## Felis catus FKBP3 – peptidylprolyl isomerase

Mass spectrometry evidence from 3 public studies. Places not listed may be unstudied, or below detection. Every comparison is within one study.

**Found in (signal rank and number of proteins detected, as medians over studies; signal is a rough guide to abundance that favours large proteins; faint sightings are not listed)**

skeletal muscle: #350 of 2100 (1 study)
oocytes: #920 of 3200 (1 study)
renal medulla: #810 of 2400 (1 study)
renal cortex: #1100 of 2600 (1 study)